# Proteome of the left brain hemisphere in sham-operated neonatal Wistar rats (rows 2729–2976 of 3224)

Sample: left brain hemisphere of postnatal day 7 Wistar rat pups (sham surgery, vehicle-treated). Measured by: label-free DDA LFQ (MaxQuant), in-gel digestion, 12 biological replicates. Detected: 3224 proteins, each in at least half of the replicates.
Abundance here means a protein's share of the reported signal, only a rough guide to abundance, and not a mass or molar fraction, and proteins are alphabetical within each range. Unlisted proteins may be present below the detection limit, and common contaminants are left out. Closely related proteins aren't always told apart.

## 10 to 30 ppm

- Akap1
- Aldh1a1
- Aqp4
- Arf6
- Arfgef2
- Arg2
- Asah1
- Atp5mk
- Babam1
- Cog7
- Csnk1g3/Csnk1g2
- Csrp1
- Custos
- Cyb5a
- Dgkz
- Dyrk1a
- Emd
- Enpp5
- Epha5
- Ephb6
- Fez1
- Fgd4
- Fnbp1
- Fuca1
- Gprasp1
- Gstk1
- Gyg1
- Hdgfl2
- Herc4
- Hibch
- Itm2b
- Klhl22
- Kyat1
- Kyat3
- Lamp2
- Lrfn4
- Mag
- Mapk9
- Matk
- Mcam
- Mccc1
- Mef2c
- Mesd
- Minpp1
- Mpzl1
- Mtfr1l
- beta-2-glycoprotein 1 precursor (NP_001009626.1)
- dnaJ homolog subfamily B member 4 (NP_001013094.1)
- E3 ubiquitin-protein ligase ARIH1 (NP_001013126.2)
- cell division cycle protein 16 homolog (NP_001019915.1)
- cleavage and polyadenylation specificity factor subunit 3 (NP_001025201.1)
- ras-related protein Rab-2B (NP_001032734.1)
- cleavage stimulation factor subunit 3 (NP_001071140.1)
- anaphase-promoting complex subunit 2 (NP_001094002.1)
- spectrin beta chain, non-erythrocytic 4 (NP_001094315.2)
- caveolae-associated protein 1 (NP_001099311.1)
- vacuolar protein-sorting-associated protein 36 (NP_001099562.2)
- NADH dehydrogenase [ubiquinone] 1 alpha subcomplex subunit 2 (NP_001099623.1)
- signal recognition particle 19 kDa protein (NP_001099627.1)
- serine--tRNA ligase, mitochondrial (NP_001099710.1)
- uncharacterized protein LOC293689 (NP_001099798.1)
- 28S ribosomal protein S30, mitochondrial (NP_001099882.1)
- AT-rich interactive domain-containing protein 1A (NP_001100105.1)
- prefoldin subunit 5 (NP_001100264.2)
- FACT complex subunit SPT16 (NP_001100731.1)
- translocation protein SEC63 homolog (NP_001101107.1)
- zinc finger protein 638 (NP_001101338.1)
- SET and MYND domain-containing protein 5 (NP_001101340.1)
- peptidase M20 domain-containing protein 2 (NP_001101392.2)
- HIV Tat-specific factor 1 (NP_001101729.1)
- ubiquitin-conjugating enzyme E2 W (NP_001101801.2)
- charged multivesicular body protein 2a (NP_001102376.1)
- retinol dehydrogenase 14 (NP_001102746.1)
- SNW domain-containing protein 1 (NP_001102749.1)
- vesicle transport protein GOT1B (NP_001107255.1)
- vacuolar protein sorting-associated protein 28 homolog (NP_001123964.1)
- U5 small nuclear ribonucleoprotein 40 kDa protein (NP_001128028.1)
- transmembrane protein 178B precursor (NP_001182206.1)
- WD repeat-containing protein 82 (NP_001258235.1)
- TBC1 domain family member 23 2 (NP_001358825.1)
- ceruloplasmin isoform 1 precursor (NP_036664.2)
- lysosomal acid phosphatase isoform 1 precursor (NP_058684.2)
- uroporphyrinogen decarboxylase (NP_062082.1)
- double-stranded RNA-binding protein Staufen homolog 1 isoform 1 (NP_445888.1)
- pyruvate dehydrogenase kinase, isozyme 1 precursor (NP_446278.2)
- protocadherin gamma-C3 (NP_446395.1)
- bone morphogenetic protein receptor type-2 precursor (NP_536332.1)
- Ntrk3
- Nubp2
- Nup62
- Olfm1
- Oplah
- Panx1
- Pcsk1n
- Pdcd10
- Pdp1
- Pik3r1
- Pnpo
- Preb
- Prmt3
- Ptdss1
- Pten
- Rabggtb
- Rbbp9
- Rcan1
- Rnps1
- RragB
- Scyl1
- Sec61a1
- Sh3gl3
- Skic8
- Slc12a9
- Slc1a1
- Slc2a13
- Slc44a1
- Snph
- Snu13
- Sorl1
- Spcs3
- Spns1
- Tecpr1
- Tmem43
- Tp53i11
- Tpp1
- Trappc13
- Vps25
- Vti1b
- Wdr5
- Wdr54
- nectin-2 isoform X1 (XP_006228483.1)
- myosin-14 isoform X4 (XP_006229119.1)
- cadherin-10 isoform X2 (XP_006232142.1)
- protein transport protein Sec23B isoform X1 (XP_006235188.1)
- peptidyl-prolyl cis-trans isomerase H (XP_006238834.2)
- zinc finger protein 512 isoform X2 (XP_006239898.2)
- protein EFR3 homolog B isoform X3 (XP_006239915.1)
- membrane protein MLC1 isoform X1 (XP_006242263.1)
- UDP-N-acetylhexosamine pyrophosphorylase isoform X2 (XP_006250285.1)
- gamma-aminobutyric acid receptor subunit alpha-2 isoform X3 (XP_006250993.1)
- heparan sulfate 2-O-sulfotransferase 1 isoform X1 (XP_008759717.1)
- ADP-ribosylation factor-binding protein GGA1 isoform X1 (XP_008763901.1)
- patatin-like phospholipase domain-containing protein 6 isoform X11 (XP_008767235.2)
- tRNA (guanine(26)-N(2))-dimethyltransferase isoform X2 (XP_008770588.1)
- F-BAR and double SH3 domains protein 2 isoform X4 (XP_017444676.2)
- oxysterol-binding protein-related protein 6 isoform X1 (XP_017447182.1)
- plexin domain-containing protein 2 isoform X4 (XP_017456122.1)
- zinc finger CCCH domain-containing protein 7B isoform X2 (XP_038935208.1)
- elongation factor Ts, mitochondrial isoform X4 (XP_038935805.1)
- oxysterol-binding protein-related protein 10 isoform X8 (XP_038938616.1)
- mitogen-activated protein kinase kinase kinase 5 isoform X1 (XP_038940750.1)
- CSC1-like protein 2 isoform X2 (XP_038940754.1)
- centromere protein V isoform X1 (XP_038943200.1)
- myosin light chain kinase, smooth muscle isoform X3 (XP_038944048.1)
- 39S ribosomal protein L39, mitochondrial isoform X1 (XP_038944694.1)
- eEF1A lysine and N-terminal methyltransferase isoform X1 (XP_038946413.1)
- ubiquitin carboxyl-terminal hydrolase isozyme L5 isoform X3 (XP_038946829.1)
- actin-binding LIM protein 2 isoform X1 (XP_038948124.1)
- NACHT and WD repeat domain-containing protein 2 isoform X1 (XP_038948680.1)
- phospholipid-transporting ATPase IB isoform X6 (XP_038949931.1)
- vacuolar protein sorting-associated protein 41 homolog isoform X1 (XP_038951647.1)
- nuclear factor 1 X-type isoform X4 (XP_038953942.1)
- kelch domain-containing protein 4 isoform X2 (XP_038954132.1)
- peptidyl-prolyl cis-trans isomerase-like 1 isoform X1 (XP_038954638.1)
- disco-interacting protein 2 homolog A isoform X2 (XP_038955006.1)
- YTH domain-containing family protein 3 isoform X1 (XP_038958506.1)
- 1-phosphatidylinositol 4,5-bisphosphate phosphodiesterase beta-4 isoform X1 (XP_038960245.1)
- oxysterol-binding protein-related protein 2 isoform X2 (XP_038960592.1)
- protein PRRC2B isoform X3 (XP_038960684.1)
- RNA-binding protein 12 isoform X1 (XP_038961752.1)
- GTPase-activating Rap/Ran-GAP domain-like protein 3 isoform X1 (XP_038962112.1)
- cadherin-4 isoform X1 (XP_038962681.1)
- formin-like protein 2 isoform X2 (XP_038962713.1)
- prickle-like protein 2 isoform X3 (XP_038963551.1)
- kinase D-interacting substrate of 220 kDa isoform X1 (XP_038967539.1)
- pumilio homolog 2 isoform X1 (XP_038967850.1)
- tetratricopeptide repeat protein 7B isoform X11 (XP_038968457.1)
- igLON family member 5 (XP_218634.5)

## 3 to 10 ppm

- Anapc5
- Ass1
- Bcar1
- Clcn3
- Crabp1
- Cryz
- Cyb5r1
- Dcc
- Dnajb6
- Erap1
- Fahd1
- Hcn4
- Hspa14
- Mlst8
- Mt-nd4
- Ncstn
- Ndel1
- transforming acidic coiled-coil-containing protein 2 isoform 1 (NP_001004415.1)
- 28S ribosomal protein S22, mitochondrial (NP_001070998.1)
- thioredoxin domain-containing protein 17 (NP_001099275.1)
- endoplasmic reticulum-Golgi intermediate compartment protein 3 (NP_001100003.1)
- dolichol-phosphate mannosyltransferase subunit 1 (NP_001100014.1)
- V-type proton ATPase subunit G 1 (NP_001100130.1)
- contactin-associated protein-like 4 precursor (NP_001100902.1)
- CAAX prenyl protease 1 homolog (NP_001101444.1)
- apoptosis regulator BAX (NP_058755.2)
- potassium voltage-gated channel subfamily A member 6 (NP_076444.1)
- translation initiation factor eIF-2B subunit beta (NP_114447.2)
- helicase SKI2W (NP_998724.1)
- Os9
- Pank4
- Pcsk2
- Pkn1
- Plrg1
- Poglut3
- Pomgnt2
- Ppat
- Rbm8a
- Serpina3n
- Slc25a18
- Sqle
- Stx5
- Them4
- Ubl4a
- Ubxn1
- Vwa5a
- Wrnip1
- RNA cytosine C(5)-methyltransferase NSUN2 isoform X1 (XP_006227854.1)
- metaxin-2 isoform X2 (XP_006234433.1)
- alpha-1-syntrophin isoform X1 (XP_006235388.1)
- ATP-binding cassette sub-family F member 2 isoform X5 (XP_006235996.1)
- cytochrome c oxidase subunit 7A2 like isoform X1 (XP_006239742.1)
- cyclin-dependent kinase 17 isoform X1 (XP_006241315.1)
- phospholipid phosphatase-related protein type 2 isoform X1 (XP_006242690.1)
- cytoplasmic polyadenylation element-binding protein 4 isoform X3 (XP_006246042.1)
- G-rich sequence factor 1 isoform X1 (XP_006250837.1)
- TBC1 domain family member 9B isoform X4 (XP_008765912.1)
- NHL repeat-containing protein 3 isoform X2 (XP_017446745.1)
- paralemmin-3 (XP_017456911.1)
- putative RNA-binding protein Luc7-like 1 isoform X2 (XP_038942216.1)
- rab5 GDP/GTP exchange factor isoform X1 (XP_038945515.1)
- wiskott-Aldrich syndrome protein family member 3 isoform X2 (XP_038945861.1)
- serine/threonine-protein phosphatase 6 regulatory ankyrin repeat subunit A isoform X1 (XP_038950905.1)
- tetratricopeptide repeat protein 37 isoform X5 (XP_038959312.1)
- regulation of nuclear pre-mRNA domain-containing protein 1B isoform X2 (XP_038961017.1)
- spectrin alpha chain, non-erythrocytic 1 isoform X5 (XP_038961713.1)
- endoplasmic reticulum-Golgi intermediate compartment protein 2 (XP_038964826.1)
- swi5-dependent recombination DNA repair protein 1 homolog isoform X1 (XP_038965038.1)
- deubiquitinase OTUD6B isoform X1 (XP_038965351.1)
- protein Hook homolog 1 isoform X2 (XP_038965826.1)
- serine/arginine repetitive matrix protein 1 isoform X11 (XP_038965980.1)